## SMARCAL1 – SWI/SNF related, matrix associated, actin dependent regulator of chromatin, subfamily a like 1 in Chlorocebus sabaeus [A0A0D9R9M4]

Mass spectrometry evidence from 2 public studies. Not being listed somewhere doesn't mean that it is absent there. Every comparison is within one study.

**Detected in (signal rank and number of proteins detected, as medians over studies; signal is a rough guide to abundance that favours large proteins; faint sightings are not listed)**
- Vero E6 cells [no. 2600 of 4000 (1 study)]
- Vero E6 cells (Chlorocebus sabaeus with Severe acute respiratory syndrome coronavirus 2) [no. 2900 of 4300 (1 study)]
- COS-7 cells [no. 4600 of 7900 (1 study)]